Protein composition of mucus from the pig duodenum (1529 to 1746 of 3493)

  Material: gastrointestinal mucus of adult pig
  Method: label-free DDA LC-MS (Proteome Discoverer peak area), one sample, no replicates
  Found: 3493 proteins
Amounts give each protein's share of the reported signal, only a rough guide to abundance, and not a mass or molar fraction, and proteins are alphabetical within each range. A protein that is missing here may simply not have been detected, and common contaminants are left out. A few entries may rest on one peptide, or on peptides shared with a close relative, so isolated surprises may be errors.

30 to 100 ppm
{"gene": "A0A480RQR3", "protein name": "Arylamine N-acetyltransferase 1 isoform b"}
{"gene": "ACBD3", "protein name": "ACB domain-containing protein"}
{"gene": "ACIN1", "protein name": "Apoptotic chromatin condensation inducer 1"}
{"gene": "ACP6", "protein name": "Acid phosphatase 6, lysophosphatidic"}
{"gene": "ACSF3", "protein name": "Acyl-CoA synthetase family member 3"}
{"gene": "ADSS2", "protein name": "Adenylosuccinate synthetase isozyme 2"}
{"gene": "AFDN", "protein name": "Afadin, adherens junction formation factor"}
{"gene": "AGMAT", "protein name": "Agmatinase"}
{"gene": "AHSG", "protein name": "Alpha-2-HS-glycoprotein"}
{"gene": "AKAP8", "protein name": "A-kinase anchoring protein 8"}
{"gene": "ALDH1A2", "protein name": "Aldehyde dehydrogenase 1 family member A2"}
{"gene": "ALYREF", "protein name": "Aly/REF export factor"}
{"gene": "ANKDD1A", "protein name": "Ankyrin repeat and death domain containing 1A"}
{"gene": "AP1S1", "protein name": "AP complex subunit sigma"}
{"gene": "ARFGAP1", "protein name": "Uncharacterized protein"}
{"gene": "AS3MT", "protein name": "Arsenite methyltransferase"}
{"gene": "ASS1", "protein name": "Argininosuccinate synthase 1"}
{"gene": "ATG5", "protein name": "Autophagy protein 5"}
{"gene": "ATP6V0A1", "protein name": "ATPase H+ transporting V0 subunit a1"}
{"gene": "BBOX1", "protein name": "Gamma-butyrobetaine hydroxylase 1"}
{"gene": "BYSL", "protein name": "Uncharacterized protein"}
{"gene": "BZW1", "protein name": "Basic leucine zipper and W2 domain-containing protein 1"}
{"gene": "C19orf53", "protein name": "Chromosome 19 open reading frame 53"}
{"gene": "CAD", "protein name": "Carbamoyl-phosphate synthetase 2, aspartate transcarbamylase, and dihydroorotase"}
{"gene": "CALB1", "protein name": "Calbindin 1"}
{"gene": "CASC4", "protein name": "Cancer susceptibility 4"}
{"gene": "CDC42BPB", "protein name": "CDC42 binding protein kinase beta"}
{"gene": "CDHR5", "protein name": "Cadherin related family member 5"}
{"gene": "CDV3", "protein name": "CDV3 homolog"}
{"gene": "CEP192", "protein name": "Centrosomal protein 192"}
{"gene": "CHD4", "protein name": "Uncharacterized protein"}
{"gene": "CISD2", "protein name": "CDGSH iron sulfur domain 2"}
{"gene": "CNN2", "protein name": "Calponin-2"}
{"gene": "COG1", "protein name": "Component of oligomeric golgi complex 1"}
{"gene": "COLGALT1", "protein name": "Collagen beta(1-O)galactosyltransferase 1"}
{"gene": "COPS2", "protein name": "COP9 constitutive photomorphogenic-like subunit 2"}
{"gene": "CPPED1", "protein name": "Serine/threonine-protein phosphatase CPPED1"}
{"gene": "CPT1A", "protein name": "Uncharacterized protein"}
{"gene": "CREB3L3", "protein name": "cAMP responsive element binding protein 3 like 3"}
{"gene": "CSE1L", "protein name": "Chromosome segregation 1 like"}
{"gene": "CTSB", "protein name": "Cathepsin B"}
{"gene": "DAD1", "protein name": "Dolichyl-diphosphooligosaccharide--protein glycosyltransferase subunit DAD1"}
{"gene": "DCTN3", "protein name": "Dynactin subunit 3"}
{"gene": "DDB1", "protein name": "Damage specific DNA binding protein 1"}
{"gene": "DDRGK1", "protein name": "Uncharacterized protein"}
{"gene": "DLD", "protein name": "Dihydrolipoyl dehydrogenase, mitochondrial"}
{"gene": "DNAJC10", "protein name": "DnaJ heat shock protein family (Hsp40) member C10"}
{"gene": "DNAJC11", "protein name": "DnaJ heat shock protein family (Hsp40) member C11"}
{"gene": "DNM3", "protein name": "Dynamin 3"}
{"gene": "DRAP1", "protein name": "DR1 associated protein 1"}
{"gene": "DYNLT1", "protein name": "Dynein light chain Tctex-type 1"}
{"gene": "EIF3D", "protein name": "Uncharacterized protein"}
{"gene": "EIF3F", "protein name": "Eukaryotic translation initiation factor 3 subunit F"}
{"gene": "EIF3H", "protein name": "Eukaryotic translation initiation factor 3 subunit H"}
{"gene": "ENDOG", "protein name": "Endonuclease"}
{"gene": "FAM32A", "protein name": "Uncharacterized protein"}
{"gene": "FAM98A", "protein name": "Family with sequence similarity 98 member A"}
{"gene": "FARSB", "protein name": "B5 domain-containing protein"}
{"gene": "FBL", "protein name": "Fibrillarin"}
{"gene": "FDFT1", "protein name": "Farnesyl-diphosphate farnesyltransferase 1"}
{"gene": "FLNC", "protein name": "Filamin C"}
{"gene": "FNTA", "protein name": "Farnesyltransferase, CAAX box, alpha"}
{"gene": "FOLH1B", "protein name": "Uncharacterized protein"}
{"gene": "FYN", "protein name": "Tyrosine-protein kinase"}
{"gene": "GAK", "protein name": "Cyclin G associated kinase"}
{"gene": "GALNT1", "protein name": "Polypeptide N-acetylgalactosaminyltransferase"}
{"gene": "GLOD5", "protein name": "Glyoxalase domain containing 5"}
{"gene": "GNAI1", "protein name": "G protein subunit alpha i1"}
{"gene": "GNAQ", "protein name": "Guanine nucleotide-binding protein G(q) subunit alpha"}
{"gene": "GOLGA2", "protein name": "Uncharacterized protein"}
{"gene": "GOLM1", "protein name": "Golgi membrane protein 1"}
{"gene": "GOLPH3L", "protein name": "Golgi phosphoprotein 3 like"}
{"gene": "GPHN", "protein name": "Gephyrin"}
{"gene": "GRHPR", "protein name": "Glyoxylate and hydroxypyruvate reductase"}
{"gene": "GSS", "protein name": "Glutathione synthetase"}
{"gene": "GSTZ1", "protein name": "Glutathione S-transferase zeta 1"}
{"gene": "HCK", "protein name": "HCK proto-oncogene, Src family tyrosine kinase"}
{"gene": "HDAC1", "protein name": "Histone deacetylase 1"}
{"gene": "HDAC2", "protein name": "Histone deacetylase 2"}
{"gene": "HEATR3", "protein name": "HEAT repeat containing 3"}
{"gene": "HEXA", "protein name": "Beta-hexosaminidase"}
{"gene": "HINT1", "protein name": "Histidine triad nucleotide binding protein 1"}
{"gene": "HMGN5", "protein name": "High mobility group nucleosome-binding domain-containing protein 5"}
{"gene": "HNRNPR", "protein name": "Heterogeneous nuclear ribonucleoprotein R"}
{"gene": "HTRA2", "protein name": "HtrA serine peptidase 2"}
{"gene": "I3LFU3", "protein name": "RING-type domain-containing protein"}
{"gene": "IFIT1", "protein name": "Uncharacterized protein"}
{"gene": "ITGA2", "protein name": "Integrin subunit alpha 2"}
{"gene": "ITIH4", "protein name": "Inter-alpha-trypsin inhibitor heavy chain H4"}
{"gene": "ITM2C", "protein name": "Integral membrane protein 2C"}
{"gene": "ITPK1", "protein name": "Inositol 1,3,4-triphosphate 5/6 kinase"}
{"gene": "IVD", "protein name": "Uncharacterized protein"}
{"gene": "KDM1A", "protein name": "Lysine-specific histone demethylase"}
{"gene": "KIAA2013", "protein name": "Uncharacterized protein KIAA2013"}
{"gene": "KIF13A", "protein name": "Kinesin family member 13A"}
{"gene": "KPNA6", "protein name": "Importin subunit alpha"}
{"gene": "KRAS", "protein name": "GTPase KRas isoform X2"}
{"gene": "LOC110255360", "protein name": "VLIG-type G domain-containing protein"}
{"gene": "LPGAT1", "protein name": "Acyl-CoA:lysophosphatidylglycerol acyltransferase 1"}
{"gene": "LTF", "protein name": "Lactotransferrin"}
{"gene": "LYAR", "protein name": "Ly1 antibody reactive"}
{"gene": "MAT2B", "protein name": "Methionine adenosyltransferase 2B"}
{"gene": "MBD5", "protein name": "Methyl-CpG binding domain protein 5"}
{"gene": "MCU", "protein name": "Mitochondrial calcium uniporter"}
{"gene": "METAP1", "protein name": "Methionine aminopeptidase"}
{"gene": "MGAM2", "protein name": "Maltase-glucoamylase 2 (putative)"}
{"gene": "MGAT2", "protein name": "Alpha-1,6-mannosyl-glycoprotein 2-beta-N-acetylglucosaminyltransferase"}
{"gene": "MGST3", "protein name": "Microsomal glutathione S-transferase 3"}
{"gene": "MIA3", "protein name": "MIA SH3 domain ER export factor 3"}
{"gene": "MLX", "protein name": "MAX dimerization protein MLX"}
{"gene": "MMUT", "protein name": "Methylmalonyl-CoA mutase, mitochondrial"}
{"gene": "MOV10", "protein name": "Mov10 RISC complex RNA helicase"}
{"gene": "MRI1", "protein name": "Methylthioribose-1-phosphate isomerase"}
{"gene": "MRPL17", "protein name": "Uncharacterized protein"}
{"gene": "MRPL3", "protein name": "Large ribosomal subunit protein uL3m"}
{"gene": "MTCH2", "protein name": "Uncharacterized protein"}
{"gene": "MX2", "protein name": "Interferon-induced GTP-binding protein Mx2"}
{"gene": "MYO1B", "protein name": "Myosin IB"}
{"gene": "MYO5A", "protein name": "Myosin VA"}
{"gene": "NAA50", "protein name": "N(alpha)-acetyltransferase 50, NatE catalytic subunit"}
{"gene": "NADSYN1", "protein name": "Glutamine-dependent NAD(+) synthetase"}
{"gene": "NAMPT", "protein name": "Nicotinamide phosphoribosyltransferase"}
{"gene": "NAP1L4", "protein name": "Nucleosome assembly protein 1-like 4"}
{"gene": "NDUFB5", "protein name": "NADH:ubiquinone oxidoreductase subunit B5"}
{"gene": "NHSL3", "protein name": "NHS like 3"}
{"gene": "NMT1", "protein name": "N-myristoyltransferase 1"}
{"gene": "NOSIP", "protein name": "Nitric oxide synthase interacting protein"}
{"gene": "NPC1", "protein name": "NPC intracellular cholesterol transporter 1"}
{"gene": "NRAS", "protein name": "GTPase NRas"}
{"gene": "NT5DC1", "protein name": "5'-nucleotidase domain containing 1"}
{"gene": "NUDCD2", "protein name": "NudC domain containing 2"}
{"gene": "OXCT1", "protein name": "Succinyl-CoA:3-ketoacid coenzyme A transferase 1, mitochondrial"}
{"gene": "PA2G4", "protein name": "Proliferation-associated 2G4"}
{"gene": "PCCB", "protein name": "Propionyl-CoA carboxylase beta chain, mitochondrial"}
{"gene": "PCMT1", "protein name": "Protein-L-isoaspartate(D-aspartate) O-methyltransferase"}
{"gene": "PCYOX1", "protein name": "Prenylcysteine oxidase 1"}
{"gene": "PDHX", "protein name": "Dihydrolipoamide acetyltransferase component of pyruvate dehydrogenase complex"}
{"gene": "PEA15", "protein name": "Proliferation and apoptosis adaptor protein 15"}
{"gene": "POLDIP3", "protein name": "DNA polymerase delta interacting protein 3"}
{"gene": "PPIF", "protein name": "Peptidyl-prolyl cis-trans isomerase F, mitochondrial"}
{"gene": "PPP3CA", "protein name": "Serine/threonine-protein phosphatase"}
{"gene": "PPP3CB", "protein name": "Serine/threonine-protein phosphatase"}
{"gene": "PPP5C", "protein name": "Protein phosphatase 5 catalytic subunit"}
{"gene": "PRKACA", "protein name": "cAMP-dependent protein kinase catalytic subunit alpha"}
{"gene": "PRKAG1", "protein name": "5'-AMP-activated protein kinase subunit gamma-1"}
{"gene": "PRMT5", "protein name": "Protein arginine N-methyltransferase 5"}
{"gene": "PRPF4", "protein name": "Pre-mRNA processing factor 4"}
{"gene": "PRPF40A", "protein name": "Pre-mRNA processing factor 40 homolog A"}
{"gene": "PSMD7", "protein name": "Proteasome 26S subunit, non-ATPase 7"}
{"gene": "PTP4A1", "protein name": "Protein tyrosine phosphatase 4A1"}
{"gene": "PTPN12", "protein name": "Tyrosine-protein phosphatase non-receptor type 12"}
{"gene": "PVR", "protein name": "Poliovirus receptor"}
{"gene": "PYM1", "protein name": "PYM homolog 1, exon junction complex associated factor"}
{"gene": "RAB17", "protein name": "RAB17, member RAS oncogene family"}
{"gene": "RBM15", "protein name": "Putative RNA-binding protein 15 isoform 2"}
{"gene": "RCC1", "protein name": "Regulator of chromosome condensation 1"}
{"gene": "RDH13", "protein name": "Retinol dehydrogenase 13"}
{"gene": "REEP5", "protein name": "Receptor expression-enhancing protein"}
{"gene": "RER1", "protein name": "Protein RER1"}
{"gene": "RGN", "protein name": "Regucalcin"}
{"gene": "RMDN3", "protein name": "Regulator of microtubule dynamics 3"}
{"gene": "ROCK2", "protein name": "Rho-associated protein kinase 2"}
{"gene": "RPIA", "protein name": "Ribose-5-phosphate isomerase"}
{"gene": "RPL30", "protein name": "60S ribosomal protein L30"}
{"gene": "RPS21", "protein name": "Small ribosomal subunit protein eS21"}
{"gene": "RRP12", "protein name": "Ribosomal RNA processing 12 homolog"}
{"gene": "RSU1", "protein name": "Ras suppressor protein 1"}
{"gene": "S100A14", "protein name": "Protein S100-A14 isoform X1"}
{"gene": "SAE1", "protein name": "SUMO1 activating enzyme subunit 1"}
{"gene": "SCAF4", "protein name": "SR-related CTD associated factor 4"}
{"gene": "SELENOH", "protein name": "Uncharacterized protein"}
{"gene": "SEPHS2", "protein name": "Selenide, water dikinase 2"}
{"gene": "SEPTIN6", "protein name": "Septin 6"}
{"gene": "SERBP1", "protein name": "Plasminogen activator inhibitor 1 RNA-binding protein isoform 1"}
{"gene": "SERPINB9", "protein name": "Uncharacterized protein"}
{"gene": "SGPL1", "protein name": "Sphingosine-1-phosphate lyase 1"}
{"gene": "SGTA", "protein name": "Small glutamine rich tetratricopeptide repeat containing alpha"}
{"gene": "SHPK", "protein name": "Sedoheptulokinase"}
{"gene": "SIRT2", "protein name": "NAD-dependent protein deacetylase"}
{"gene": "SLA-DRA1", "protein name": "MHC class II antigen"}
{"gene": "SLC25A10", "protein name": "Uncharacterized protein"}
{"gene": "SLC35A3", "protein name": "Solute carrier family 35 member A3"}
{"gene": "SLC9A2", "protein name": "Uncharacterized protein"}
{"gene": "SMC1A", "protein name": "Structural maintenance of chromosomes protein"}
{"gene": "SNX9", "protein name": "Sorting nexin"}
{"gene": "SRC", "protein name": "Tyrosine-protein kinase"}
{"gene": "SRM", "protein name": "Spermidine synthase"}
{"gene": "SRP9", "protein name": "Signal recognition particle 9"}
{"gene": "SRPK3", "protein name": "SRSF protein kinase 3"}
{"gene": "SRRM1", "protein name": "Serine and arginine repetitive matrix 1"}
{"gene": "STMN1", "protein name": "Stathmin"}
{"gene": "STXBP3", "protein name": "Syntaxin binding protein 3"}
{"gene": "SUCLA2", "protein name": "Succinate--CoA ligase"}
{"gene": "SUGCT", "protein name": "Succinyl-CoA:glutarate-CoA transferase"}
{"gene": "TFRC", "protein name": "Transferrin receptor protein 1"}
{"gene": "THRAP3", "protein name": "Thyroid hormone receptor associated protein 3"}
{"gene": "TMEM177", "protein name": "Transmembrane protein 177"}
{"gene": "TMEM33", "protein name": "Transmembrane protein 33"}
{"gene": "TRIM16", "protein name": "Uncharacterized protein"}
{"gene": "TSTA3", "protein name": "Tissue specific transplantation antigen P35B"}
{"gene": "TSTD1", "protein name": "Thiosulfate sulfurtransferase like domain containing 1"}
{"gene": "U2AF1", "protein name": "Splicing factor U2AF 35 kDa subunit"}
{"gene": "UBAP2L", "protein name": "Ubiquitin associated protein 2 like"}
{"gene": "UBE2I", "protein name": "Uncharacterized protein"}
{"gene": "UFD1", "protein name": "Ubiquitin recognition factor in ER associated degradation 1"}
{"gene": "UFL1", "protein name": "Uncharacterized protein"}
{"gene": "UFSP2", "protein name": "UFM1 specific peptidase 2"}
{"gene": "USP33", "protein name": "Ubiquitin specific peptidase 33"}
{"gene": "USP7", "protein name": "Ubiquitin specific peptidase 7"}
{"gene": "VBP1", "protein name": "Prefoldin subunit 3"}
{"gene": "VPS29", "protein name": "VPS29 retromer complex component"}
{"gene": "WDR55", "protein name": "WD repeat-containing protein 55"}
{"gene": "XAB2", "protein name": "XPA binding protein 2"}
{"gene": "YES1", "protein name": "Tyrosine-protein kinase"}
{"gene": "YKT6", "protein name": "Uncharacterized protein"}
{"gene": "YY1", "protein name": "YY1 transcription factor"}
{"gene": "ZC3H4", "protein name": "Zinc finger CCCH-type containing 4"}
{"gene": "ZFPM1", "protein name": "Zinc finger protein, FOG family member 1"}